## VCAN (Versican), Canis lupus

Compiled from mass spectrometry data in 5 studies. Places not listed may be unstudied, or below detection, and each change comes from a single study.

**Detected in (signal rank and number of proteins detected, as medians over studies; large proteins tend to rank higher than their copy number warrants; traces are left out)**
cerebrospinal fluid	rank 320 of 1000 (1 study)
mammary tumor	rank 470 of 2000 (1 study)

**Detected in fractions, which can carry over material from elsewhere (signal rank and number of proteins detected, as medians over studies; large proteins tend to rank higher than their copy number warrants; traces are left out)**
cerebrospinal fluid, extracellular vesicles	rank 34 of 670 (2 studies, 6 to 63)
cerebrospinal fluid, SEC fraction 4	rank 73 of 1100 (1 study)
adipose-derived mesenchymal stem cells, culture medium	rank 71 of 770 (1 study)
MDCK cells, extracellular vesicles	rank 120 of 780 (1 study)
cerebrospinal fluid, SEC fraction 5	rank 190 of 1200 (1 study)

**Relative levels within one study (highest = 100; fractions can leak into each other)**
fractions of cerebrospinal fluid: extracellular vesicles 100, SEC fraction 4 97, SEC fraction 5 11, whole 5, down to depleted of abundant proteins 3

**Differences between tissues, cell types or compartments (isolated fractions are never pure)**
SEC fraction 3 (EV-enriched) vs intact CSF — pooled cerebrospinal fluid from dogs — 19× higher (n=3)
SEC fraction 3 vs SEC fraction 5 — pooled cerebrospinal fluid from dogs — 6.5× higher (n=3)